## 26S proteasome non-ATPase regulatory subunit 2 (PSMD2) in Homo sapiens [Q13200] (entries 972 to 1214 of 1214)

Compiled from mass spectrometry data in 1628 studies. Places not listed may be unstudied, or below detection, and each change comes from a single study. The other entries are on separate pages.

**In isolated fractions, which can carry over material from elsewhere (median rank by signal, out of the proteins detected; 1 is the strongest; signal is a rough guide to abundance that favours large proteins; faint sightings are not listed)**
- engineered vascular tissue, ECM-enriched extract (guanidine); rank 530 of 7800 (1 study)
- red blood cells, membrane vesicles; rank 120 of 410 (1 study)
- H1975 cells, culture medium; rank 210 of 1200 (1 study)
- brain microvascular endothelial cells, extracellular vesicles; rank 240 of 1500 (3 studies, 120 to 310)
- HEK293T cells, REEP5-positive ER membrane vesicles; rank 370 of 3700 (1 study)
- MHCCLM3 cells, extracellular vesicles; rank 240 of 1500 (1 study)
- SK-OV-3 cells, extracellular vesicles; rank 220 of 1200 (1 study)
- kidney organoids, cellular fraction; rank 410 of 4100 (1 study)
- IMR-90 cells, soluble fraction; rank 540 of 7100 (1 study)
- K562 cells, extracellular vesicles; rank 270 of 1700 (2 studies, 230 to 320)
- SU-DHL-5 cells, chromatin; rank 380 of 3400 (1 study)
- kidney organoids, extracellular matrix; rank 400 of 3500 (1 study)
- HEK293F cells, cytoplasm; rank 520 of 5700 (1 study)
- retinal pigment epithelium, mitochondria-enriched fraction; rank 440 of 4100 (1 study)
- cerebral cortex, synaptoneurosomes; rank 500 of 5400 (1 study)
- myotubes, culture medium; rank 340 of 2500 (1 study)
- U2OS cells, SDS-insoluble fraction; rank 220 of 1000 (1 study)
- spinal cord, synaptoneurosomes; rank 520 of 5500 (1 study)
- HEK293F cells, cytosol; rank 380 of 2900 (1 study)
- 16HBE14o- cells, microvesicles (Homo sapiens with Mycobacteroides abscessus); rank 480 of 4500 (1 study)
- fibroblasts, nucleus (Homo sapiens with Murine respirovirus); rank 580 of 6600 (1 study)
- pancreatic cancer cell lines, cell surface; rank 420 of 3600 (1 study)
- engineered vascular tissue, soluble extract; rank 640 of 8100 (1 study)
- CD4+ T cells, extracellular vesicles; rank 230 of 1000 (1 study)
- fibroblasts, nucleus; rank 590 of 6600 (1 study)
- L363 cells, cell surface; rank 390 of 3000 (1 study)
- hippocampus, RIPA buffer extract; rank 480 of 4200 (1 study)
- endothelial cells, extracellular vesicles; rank 250 of 1100 (1 study)
- foreskin fibroblasts, nucleus; rank 500 of 4500 (1 study)
- HEK293 cells, polysome fractions 9-10; rank 400 of 2900 (1 study)
- liver, microsomes; rank 470 of 3800 (1 study)
- HEK293T cells, extracellular vesicles; rank 370 of 2300 (4 studies, 180 to 560)
- HUVEC, culture medium; rank 430 of 3100 (1 study)
- virions (Zaire ebolavirus with Homo sapiens); rank 460 of 3300 (1 study)
- H2228 cells, culture medium; rank 290 of 1300 (1 study)
- A549 cells, culture medium; rank 420 of 2900 (2 studies, 260 to 590)
- MIA PaCa-2 cells, soluble fraction; rank 360 of 2000 (1 study)
- K562 cells, lysosomal insoluble fraction; rank 480 of 3600 (1 study)
- cancer-associated myofibroblasts, culture medium; rank 260 of 1000 (1 study)
- HT-29 cells, extracellular vesicles; rank 390 of 2300 (1 study)
- SW1573 cells, culture medium; rank 260 of 970 (1 study)
- hippocampus, lysis buffer extract; rank 540 of 4300 (1 study)
- fetal cortex cerebroids, soluble ECM fraction; rank 440 of 2800 (1 study)
- KM12L4a cells, culture medium; rank 440 of 2700 (1 study)
- iPSC-derived astrocytes, culture medium; rank 470 of 3100 (1 study)
- angular gyrus, Sarkosyl-soluble fraction; rank 530 of 4000 (1 study)
- iPSC-derived cardiac fibroblast matrix, decellularized extracellular matrix; rank 640 of 5700 (1 study)
- PANC-1 cells, culture medium; rank 400 of 2200 (2 studies, 330 to 470)
- RPMI 8226 cells, cell surface; rank 460 of 2900 (2 studies, 460 to 470)
- HCT116 cells, culture medium; rank 420 of 2400 (2 studies, 370 to 480)
- HPDE cells, culture medium; rank 380 of 2000 (1 study)
- trophectoderm stem cells, cell surface; rank 280 of 1000 (1 study)
- HEK293 cells, culture medium; rank 380 of 1900 (2 studies, 280 to 480)
- SH-SY5Y cells, extracellular neuromelanin-like granules; rank 380 of 1900 (1 study)
- fibroblasts, organelles; rank 720 of 6700 (1 study)
- RT4 cells, amyloid fraction; rank 320 of 1300 (1 study)
- hemodialysis filter membrane eluate, eluate; rank 290 of 1000 (1 study)
- fibroblasts, organelles (Homo sapiens with Murine respirovirus); rank 730 of 6700 (1 study)
- aorta, anion exchange early peak; rank 310 of 1200 (1 study)
- nasal epithelial cells, mucus; rank 570 of 4000 (1 study)
- pancreatic ductal adenocarcinoma cells, secretome; rank 510 of 3100 (1 study)
- U937 cells, culture medium; rank 420 of 2100 (1 study)
- LAPC-4 cells, extracellular vesicles; rank 690 of 5600 (1 study)
- brain microvascular endothelial cells, culture medium; rank 380 of 1700 (1 study)
- AsPC-1 cells, culture medium; rank 340 of 1300 (1 study)
- BEAS-2B cells, cytoplasm; rank 580 of 3800 (1 study)
- Caco-2 cells, culture medium; rank 440 of 2200 (1 study)
- SHEP21N cells, membranes; rank 530 of 3200 (1 study)
- ASC52telo cells, extracellular vesicles; rank 570 of 3700 (1 study)
- MOLM-14 cells, extracellular vesicles; rank 500 of 2800 (1 study)
- KG-1a cells, SMA-resistant membranes; rank 490 of 2700 (1 study)
- RL95-2 cells, extracellular vesicles; rank 360 of 1400 (1 study)
- MOLM-13 cells, mitochondria; rank 440 of 2100 (1 study)
- OE21 cells, culture medium; rank 330 of 1200 (1 study)
- bronchial epithelial cells, mucus; rank 600 of 4000 (1 study)
- BV-173 cells, cell surface; rank 480 of 2500 (1 study)
- BEL-1 cells, cell surface; rank 460 of 2300 (1 study)
- cerebral cortex, microvessels; rank 760 of 6100 (1 study)
- SiHa cells, cytoplasm; rank 450 of 2200 (1 study)
- trophectoderm stem cells, extracellular vesicles; rank 470 of 2300 (1 study)
- MDA-MB-231 cells, nucleus; rank 680 of 4600 (1 study)
- foreskin fibroblasts, cytoplasm; rank 770 of 5900 (1 study)
- trophectoderm stem cells, nanovesicles; rank 460 of 2100 (1 study)
- U2OS cells, nucleus; rank 560 of 3100 (1 study)
- appendix, lysosome-enriched fraction; rank 470 of 2100 (1 study)
- NGP cells, plasma membrane; rank 750 of 5500 (1 study)
- keratinocytes, culture medium; rank 410 of 1600 (1 study)
- apoptotic bodies, extracellular vesicles; rank 490 of 2200 (1 study)
- MDA-MB-231 cells, membranes; rank 680 of 4300 (1 study)
- H1299 cells, nuclear inclusions; rank 600 of 3300 (1 study)
- NCI-H358 cells in decellularized lung scaffold, extracellular matrix extract (Homo sapiens with Rattus norvegicus); rank 560 of 3000 (1 study)
- IMR-90 cells, insoluble fraction; rank 900 of 7300 (1 study)
- ARH-77 cells, cell surface; rank 530 of 2500 (1 study)
- AGS cells, extracellular vesicles (Homo sapiens with Helicobacter pylori); rank 420 of 1600 (1 study)
- SW480 cells, culture medium; rank 660 of 3700 (2 studies, 390 to 930)
- AGS cells, extracellular vesicles; rank 420 of 1400 (1 study)
- aorta, anion exchange late peak; rank 460 of 1700 (1 study)
- HCT116 cells, membranes; rank 630 of 3100 (2 studies, 620 to 650)
- SH-SY5Y cells, mitochondria; rank 620 of 3000 (1 study)
- JEG-3 cells, extracellular vesicles; rank 460 of 1600 (1 study)
- HEK293T cells, culture medium; rank 450 of 1600 (1 study)
- HT-29 cells, culture medium; rank 540 of 2200 (1 study)
- JEG-3 cells, extracellular vesicles (Homo sapiens with Zika virus); rank 470 of 1600 (1 study)
- LoVo cells, culture medium; rank 540 of 2100 (1 study)
- HEK293 cells, polysome fractions 11-20; rank 570 of 2300 (1 study)
- KOPN-8 cells, cell surface; rank 550 of 2100 (1 study)
- COLO 205 cells, culture medium; rank 560 of 2200 (1 study)
- U2OS cells, mitochondria-enriched membranes; rank 750 of 3900 (1 study)
- LS1034 cells, culture medium; rank 910 of 5700 (1 study)
- retina, lysis buffer extract; rank 810 of 4400 (1 study)
- RS4;11 cells, cell surface; rank 640 of 2600 (1 study)
- plasma cells, cell surface; rank 740 of 3500 (1 study)
- Ewing sarcoma xenograft tumors, plasma membrane (Homo sapiens with Mus musculus); rank 540 of 1800 (1 study)
- HEK293F cells, nucleus; rank 940 of 5100 (1 study)
- EBV B lymphoblastoid cells, cell surface; rank 680 of 2700 (1 study)
- iPSC-derived astrocytes, extracellular vesicles (Homo sapiens with JC polyomavirus); rank 790 of 3600 (1 study)
- NB-EBC1 cells, plasma membrane; rank 950 of 5000 (1 study)
- U2OS cells, microtubule-enriched residue; rank 730 of 2800 (1 study)
- NCCIT cells, membranes; rank 800 of 3400 (1 study)
- retina, RIPA buffer extract; rank 930 of 4600 (1 study)
- TOM-1 cells, cell surface; rank 670 of 2300 (1 study)
- REH cells, cell surface; rank 670 of 2300 (1 study)
- iPSC-derived astrocytes, extracellular vesicles; rank 860 of 3600 (1 study)
- SUP-B15 cells, cell surface; rank 700 of 2300 (1 study)
- umbilical vein endothelial cells, mitochondria (Homo sapiens with Acinetobacter baumannii); rank 730 of 2600 (1 study)
- BxPC-3 cells, culture medium; rank 730 of 2600 (1 study)
- HCT116 cells, mitochondria; rank 770 of 2700 (1 study)
- umbilical vein endothelial cells, mitochondria; rank 840 of 2900 (1 study)
- angular gyrus, sarkosyl-insoluble fraction; rank 1300 of 7500 (1 study)
- Huh7 cells, nucleus; rank 1100 of 4200 (1 study)
- A549 cells, early endosomes (Homo sapiens with Influenza A virus); rank 1500 of 7400 (1 study)
- RPE1 cells, chromatin; rank 1200 of 4600 (1 study)
- A549 cells, late endosomes (Homo sapiens with Influenza A virus); rank 1500 of 7200 (1 study)
- neuroblastoma xenograft, plasma membrane; rank 1100 of 4300 (1 study)
- HEK293 cells, nucleoplasm; rank 1100 of 4000 (1 study)
- NBL-S cells, plasma membrane; rank 1300 of 4800 (1 study)
- SH-SY5Y cells, plasma membrane; rank 1300 of 4600 (1 study)
- glioblastoma cells, mitochondria-associated membranes; rank 1800 of 7500 (1 study)

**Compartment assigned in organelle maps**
- proteasome; U2OS cells, Flp-In 293 cells, HEK293 cells, iPSC-CMs, CFBE41o- cells, A549 cells

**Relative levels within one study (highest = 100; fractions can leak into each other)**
- HBMEC/ciB cells plasma membrane 100, HBMEC/ciB cells crude membranes 87, hCMEC/D3 cells crude membranes 44, hCMEC/D3 cells plasma membrane 43
- RKO cells 100, induced pluripotent stem cells 38, HT-29 cells 29
- BEL-1 cells cell surface 100, BV-173 cells cell surface 93, KOPN-8 cells cell surface 79, RS4;11 cells cell surface 71, down to SEM cells cell surface 43
- SET-2 cells 100, Mono-Mac-6 cells 98, KG-1 cells 90, THP-1 cells 86, down to ME-1 cells 37
- CAL-33 cells 100, SK-N-AS cells 76, Jurkat cells 69, HEK293T cells 49
- A431 cells 100, SK-MEL-147 cells 72, BLM cells 64, LPS141 cells 64, down to MCF7 cells 36
- GIN31 cells 100, GIN8 cells 72, astrocytes 48, GIN28 cells 35
- ES-2 cells 100, JHOC-5 cells 81, CaOV3 cells 80, NIH:OVCAR-3 cells 71, down to KURAMOCHI cells 35
- red blood cells 100, reticulocytes 81, bone marrow reticulocytes 42
- fractions of neural stem cells: cytosol 100, whole 83, nucleus 21
- fractions of aorta: anion exchange early peak 100, anion exchange late peak 50, whole extract 23
- fractions of aorta: anion exchange late peak 100, whole extract 40, heparin cation exchange peak 12
- fractions of MDA-MB-231 cells: small extracellular vesicles 100, blebbisomes 69, motile vesicles 53, large extracellular vesicles 35

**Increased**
- human 22Rv1 prostate cancer cells | PeS-9 (4 µM, 48 h) vs DMSO vehicle | 1.6-fold (n=3)
- primary B cells isolated from human peripheral blood and cultured | EBV infection (28 days) vs uninfected | 1.3-fold (n=3)
- large extracellular vesicles isolated from blood plasma of healthy adults | 7 days storage vs immediate processing, citrate tube | 3.6-fold (n=3)
- human Calu-3 cells | SARS-CoV-2 infection (24 h) vs mock | 1.5-fold (n=3)
- extracellular vesicles isolated from the interstitium of human colon tissue | colon tumour vs non-tumour mucosa | 1.7-fold (n=10)
- crude chromatin fraction of human HEK293 cells | heat shock vs control | 4.9-fold (n=3)
- crude chromatin fraction of human HEK293 cells | heat shock followed by recovery vs control | 3.9-fold (n=3)
- urea-soluble insoluble fraction of human HEK293 cells transfected with huntingtin exon 1 constructs | Httex1 72Q vs Httex1 16Q | 2.5-fold (n=3)
- urea-soluble insoluble fraction of human HEK293 cells transfected with huntingtin exon 1 constructs | Httex1 72Q-GFP vs GFP alone | 5.7-fold (n=3)
- mitochondria isolated from human HEK293 cells | MG132 vs untreated, in wild type | 1.6-fold (n=3)
- human HT-1080 fibrosarcoma cells | elesclomol with CuCl2 vs vehicle (DMSO) | 1.4-fold (n=3)
- human imBMEP-A immortalized bone marrow erythroid progenitor cells | day 7 vs day 0 of differentiation | 1.7-fold (n=8)
- human iPSC-derived cardiomyocytes | day 60 vs day 5 of maturation, wild type | 2.7-fold (n=3)
- human iPSC-derived cardiomyocytes | day 60 vs day 5 of maturation, cTnC D65A mutant | 1.7-fold (n=3)
- fresh-frozen tumour tissue from patients with liver or bile duct cancers | hepatocellular carcinoma vs intrahepatic cholangiocarcinoma on normal liver | 1.8-fold (n=6)
- membrane proteins from human lung adenocarcinoma cell lines | CL1-5 cell line vs CL1-0 cell line | 1.6-fold (n=3)
- airway cells laser-microdissected from human lung tissue sections | fibrotic honeycomb airways vs non-fibrotic control airways | 2-fold (n=6)
- human MCF-7 breast cancer cells | FGF2 (24 h) vs control | 1.7-fold (n=3)
- human MCF-7 breast cancer cells | FGF4 (24 h) vs control | 1.6-fold (n=3)
- human MDA-MB-435 cells | CPYPP (10 µM, 24 h) vs untreated | 1.7-fold (n=2)
- human induced pluripotent stem cell-derived retinal pigment epithelium monolayers | 48 h after enzymatic dissociation vs undissociated monolayer | 1.3-fold (n=3)
- human RPE1 cells arrested in G1 with palbociclib | enlarged cells vs contact-inhibited cells, both in palbociclib for 6 days | 1.4-fold (n=3)
- skin biopsies of human volunteers and psoriasis patients | lesional vs normally looking skin of psoriasis patients | 3.2-fold (n=5)
- full-thickness skin biopsies from leg wounds of healthy older adults | 7 days after wounding vs 1 day after wounding | 1.4-fold (n=14)
- sputum of adults and adolescents | primary ciliary dyskinesia vs cystic fibrosis before therapy | 1.6-fold (n=29)
- chromatin fraction of human U2OS ARH3 knockout cells | olaparib vs DMSO, both ARH3 knockout with 90 min H2O2 | 1.5-fold (n=4)

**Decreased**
- high-abundance-protein-depleted serum from adult humans | COVID-19 patients vs healthy controls | 1.4-fold (n=7)
- human bone marrow reticulocytes vs human circulating reticulocytes isolated from peripheral blood | bone marrow (immature) reticulocytes vs circulating reticulocytes | 2-fold (n=4)
- cultured human cells | FBL knockdown vs scrambled control, 48 h | 1.3-fold (n=3)
- cultured human cells | FBL knockdown vs scrambled control, 96 h | 1.5-fold (n=3)
- secreted proteins in conditioned medium of cultured human cells | STM METTL3 inhibitor vs DMSO | 2.2-fold (n=4)
- human HMC3 microglial cells | Torin2 (24 h) vs DMSO | 1.5-fold (n=3)
- human HT-29 colorectal adenocarcinoma cells | 50 µM mitragynine (24 h) vs DMSO vehicle | 1.6-fold (n=5)
- human hiPSC-derived Ngn2-induced neurons vs human hiPSCs | Ngn2-induced neurons (18 days) vs hiPSCs | 1.5-fold (n=2)
- human induced pluripotent stem cells 201B7 vs human dermal fibroblasts HDF1388 in culture | iPSC 201B7 vs parental dermal fibroblasts | 6.9-fold (n=3)
- human NGN3-inducible iPSC-derived neurons (NGN3m line) differentiated in culture | day 5 vs day 3 of doxycycline-induced NGN3 differentiation | 1.5-fold (n=3)
- human Ff-I01 iPSCs differentiated into hepatocyte-like cells in 2D culture | day 7 of differentiation vs day 0 iPSCs | 1.4-fold (n=3)
- human Ff-I01 iPSCs differentiated into hepatocyte-like cells in 2D culture | day 9 of differentiation vs day 0 iPSCs | 1.5-fold (n=3)
- human Ff-I01 iPSCs differentiated into hepatocyte-like cells in 2D culture | day 11 of differentiation vs day 0 iPSCs | 1.7-fold (n=3)
- human Ff-I01 iPSCs differentiated into hepatocyte-like cells in 2D culture | day 13 of differentiation vs day 0 iPSCs | 2.1-fold (n=3); this study has 2 more such comparisons
- human MDA-MB-231 breast cancer cells | palbociclib (7 days) vs DMSO, in serum-containing medium | 1.6-fold (n=2)
- human SW620 colorectal adenocarcinoma cells vs human SW480 colorectal adenocarcinoma cells | SW620 vs SW480 cells | 1.3-fold (n=3)
- culture supernatant of human THP-1 cells | TNF plus cycloheximide (4 h) vs before treatment | 2.6-fold (n=4)
- culture supernatant of human THP-1 cells | TNF plus cycloheximide (24 h) vs before treatment | 3.8-fold (n=4)
- decalcified lumbar vertebral cancellous bone from human cadavers | osteoblastic vs osteolytic prostate cancer bone metastasis | 2-fold (n=14)

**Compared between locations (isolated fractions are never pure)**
- Homo sapiens | primary adipocytes vs stromal vascular fraction | 1.7-fold higher (n=7)
- guanidine-HCl extracts of thoracic aortic aneurysm tissue from patients | anion exchange late peak vs protein extract | 2.3-fold higher (n=3)
- guanidine-HCl extracts of thoracic aortic aneurysm tissue from patients | anion exchange early peak vs protein extract | 4.3-fold higher (n=3)
- guanidine-HCl extracts of thoracic aortic aneurysm tissue from patients | anion exchange late peak vs early peak | 1.9-fold lower (n=3)
- Homo sapiens cardiac progenitor cells extracellular vesicles | P1 subpopulation vs unfractionated bulk sEVs | 1.8-fold lower (n=4)
- Homo sapiens cardiac progenitor cells extracellular vesicles | P2 subpopulation vs unfractionated bulk sEVs | 2-fold lower (n=4)
- Homo sapiens cardiac progenitor cells extracellular vesicles | P3 subpopulation vs unfractionated bulk sEVs | 2.4-fold lower (n=4)
- Homo sapiens CD4+ T cells | nucleus vs cytosol, resting cells | 3.2-fold lower (n=3)
- Homo sapiens CD4+ T cells | membrane/organelle fraction vs cytosol, resting cells | 1.8-fold lower (n=3)
- Homo sapiens cultured cells | nucleus vs cytoplasm in mock-infected cells | 4.8-fold lower (n=4)
- conditioned medium of human DiFi colorectal cancer cells | supermeres vs extracellular vesicle pellet, 2D culture | 2.9-fold lower (n=3)
- conditioned medium of human DiFi colorectal cancer cells | supermeres vs extracellular vesicle pellet, 3D culture | 3.7-fold lower (n=3)
- Homo sapiens foreskin fibroblasts | nuclear vs cytoplasmic fraction, mock-infected | 2.2-fold higher (n=3)
- Homo sapiens plasma membrane | HBMEC/ciB vs hCMEC/D3 plasma membrane | 2.3-fold higher (n=3)
- Homo sapiens HEK293F cells | nuclear fraction vs cytoplasmic fraction | 1.7-fold lower (n=4)
- human HEK293T cells expressing cleavable epitope-tagged REEP5 | microsomes vs cell lysate | 1.5-fold higher (n=3)
- human HEK293T cells expressing cleavable epitope-tagged SEC61b | microsomes vs cell lysate | 1.9-fold higher (n=3)
- Homo sapiens | KURAMOCHI vs NIHOVCAR3 cells | 2-fold lower (n=6)
- Homo sapiens | KURAMOCHI vs CAOV3 cells | 2.3-fold lower (n=6)
- extracellular vesicles from human MDA-MB-231 breast cancer cells | MoVes vs small EVs | 1.8-fold lower (n=3)
- human neural stem cells | nucleus vs whole cell input | 3.7-fold lower (n=4)
- human neural stem cells | nucleus vs cytosol | 4.6-fold lower (n=4)
- Homo sapiens | stroma vs tumor epithelium | 1.5-fold lower (n=15)
- Homo sapiens | PC3 vs 22RV1 cells, both vehicle controls in full medium | 3.5-fold higher (n=2)
- Homo sapiens | RKO cells vs iPSCs | 2.6-fold higher (n=3)
- Homo sapiens | SCC-25 cells vs HSC-6 cells | 1.8-fold higher (n=3)
- human SW480 colorectal cancer cells | small membrane-bound remnants vs cell lysate | 2.6-fold higher (n=3)
- human SW620 colorectal cancer cells | small extracellular vesicles vs cell lysate | 3.5-fold lower (n=3)
- human SW620 colorectal cancer cells | large extracellular vesicles vs cell lysate | 2.8-fold lower (n=3)

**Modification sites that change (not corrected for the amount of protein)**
- S147 phosphorylation (Q13200): human MM.1S multiple myeloma cells | 18 nM carfilzomib (24 h) vs DMSO | 8.1-fold higher (n=3)
- S153 phosphorylation (Q13200): human retinal pigment epithelial cells | okadaic acid vs untreated | 1.9-fold higher (n=3)
- S16 phosphorylation (Q13200): human NCI-H358 lung cancer cells | MRTX1257 (72 h) vs DMSO | 1.4-fold lower (n=4)
- S16 phosphorylation (Q13200): human HMEC-1 microvascular endothelial cells | calcium ionophore-derived EVs (30 min) vs PBS | 1.6-fold higher (n=3)
- S16 phosphorylation (Q13200): human Jurkat T cells | activation for 18 h vs unstimulated | 1.5-fold lower (n=3)
- S16 phosphorylation (Q13200): human RPE1 epithelial cells | DYRK1B-SFB overexpression (doxycycline, 36 h) vs DYRK1B control line | 1.4-fold higher (n=2)
- S16 phosphorylation (Q13200): human U2OS cells | longdaysin (10 µM, 48 h) vs DMSO | 1.4-fold lower (n=3)
- S361 phosphorylation (Q13200): human foreskin fibroblast HFF-1 cells | monkeypox virus infection (24 h) vs mock | 2-fold higher (n=5)
- S361 phosphorylation (Q13200): human OVCAR5 ovarian cancer cells | cisplatin for 24 h vs untreated, V5 control cells | 2.6-fold higher (n=4)
- S363 phosphorylation (Q13200): human BL-2 Burkitt lymphoma cells | 30 min anti-IgM stimulation vs unstimulated, both with DMSO solvent | 1.4-fold higher (n=2)
- S363 phosphorylation (Q13200): human PANC-1 pancreatic carcinoma cells | vvDD-IL2 vaccinia virus infection vs mock | 1.5-fold lower (n=4)
- S363 phosphorylation (Q13200): human retinal pigment epithelial cells | USP7 inhibitor (2 h) vs untreated | 1.6-fold lower (n=3)
- S363 phosphorylation (Q13200): human retinal pigment epithelial cells | okadaic acid vs untreated | 1.7-fold lower (n=3)
- S363 phosphorylation (Q13200): human SW-480 colorectal adenocarcinoma cells | LB-100 (4 µM, 12 h) vs untreated | 1.9-fold higher (n=4)
- S46 phosphorylation (Q13200): human OVCAR5 ovarian cancer cells | cisplatin for 24 h vs untreated, V5-CT45 cells | quantified only in CT45 untreated (n=4)
- T24 phosphorylation (Q13200): human PANC-1 pancreatic carcinoma cells | vvDD-IL2 vaccinia virus infection vs mock | 1.4-fold higher (n=4)
- Y226 phosphotyrosine (Q13200): human TMD8 lymphoma cells expressing BTK | BTK L528W vs wild-type BTK, both DMSO-treated | 1.4-fold higher (n=2)